**Myriocin and the liver lipidome of Ldlr-/- mice on a trans-fat high-fat diet**

Ldlr-deficient mice were fed a 60% high-fat diet made from partially hydrogenated vegetable shortening, which is rich in trans monounsaturated fatty acids, for 16 weeks. Half of the mice received myriocin in the food. Myriocin inhibits serine palmitoyltransferase, the rate-limiting enzyme of sphingolipid synthesis. Liver neutral lipids and phospholipids were measured by LC-MS.

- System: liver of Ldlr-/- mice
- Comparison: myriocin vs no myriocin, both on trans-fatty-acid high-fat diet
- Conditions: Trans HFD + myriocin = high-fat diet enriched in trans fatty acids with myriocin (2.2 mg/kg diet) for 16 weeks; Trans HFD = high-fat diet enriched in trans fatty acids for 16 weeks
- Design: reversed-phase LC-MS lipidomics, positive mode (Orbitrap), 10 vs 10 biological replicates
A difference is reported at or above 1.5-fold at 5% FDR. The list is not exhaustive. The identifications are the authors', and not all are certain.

Of 148 compounds compared, 13 were higher and 18 lower in “Trans HFD + myriocin” than in “Trans HFD”.

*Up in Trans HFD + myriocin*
- CE 20:4	3.8×, 10/10 agree, q=7e-09
- CE 18:2	3×, 10/10 agree, q=2e-08
- LPC 18:3	2.1×, 10/10 agree, q=1e-06
- PE 34:4	2×, 10/10 agree, q=1e-06
- CE 18:1	2×, 10/10 agree, q=0.0003
- LPE 18:2	1.8×, 10/10 agree, q=2e-05
- LPC 24:1	1.8×, 10/10 agree, q=2e-05
- PC 34:4	1.7×, 10/10 agree, q=3e-07
- CE 20:3	1.6×, 9/10 agree, q=0.01
- PC 34:5	1.6×, 10/10 agree, q=6e-06
- TG 58:8	1.5×, 9/10 agree, q=0.004
- LPC 22:1	1.5×, 10/10 agree, q=3e-05
- LPE 20:3	1.5×, 10/10 agree, q=0.001

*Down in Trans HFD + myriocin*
- DG 32:1	3×, 10/10 agree, q=5e-08
- DG 38:6	2.7×, 10/10 agree, q=7e-09
- DG 32:0	2.6×, 10/10 agree, q=5e-08
- DG 34:3	2.4×, 10/10 agree, q=5e-08
- DG 34:1	2.3×, 10/10 agree, q=7e-09
- DG 34:2	2.3×, 10/10 agree, q=2e-08
- DG 32:2	2.2×, 10/10 agree, q=1e-07
- TG 58:3	1.9×, 10/10 agree, q=4e-06
- DG 38:2	1.9×, 10/10 agree, q=3e-06
- DG 34:0	1.8×, 10/10 agree, q=9e-06
- TG 48:0	1.8×, 10/10 agree, q=0.0003
- TG 56:2	1.8×, 10/10 agree, q=2e-06
- PE 34:1	1.6×, 9/10 agree, q=0.004
- DG 38:3	1.6×, 10/10 agree, q=3e-05
- TG 50:1	1.6×, 10/10 agree, q=1e-05
- DG 36:1	1.6×, 10/10 agree, q=4e-06
- TG 48:1	1.5×, 10/10 agree, q=0.001
- TG 54:1	1.5×, 10/10 agree, q=0.001

Many diacylglycerols are lower with myriocin, including DG 32:1, DG 38:6, DG 32:0 and DG 34:1. Cholesteryl esters rise, notably CE 20:4, CE 18:2 and CE 18:1. Sphingolipids themselves were not part of this panel.